## Os10g0490800, Os10g0490800 protein, Oryza sativa

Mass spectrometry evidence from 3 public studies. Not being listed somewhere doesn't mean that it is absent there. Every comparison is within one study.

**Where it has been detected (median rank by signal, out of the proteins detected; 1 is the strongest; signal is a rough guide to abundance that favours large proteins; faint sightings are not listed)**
leaf	no. 3200 of 7700 (2 studies, 2300 to 4000)
seedling	no. 2300 of 4200 (1 study)
seed	no. 3000 of 6000 (1 study)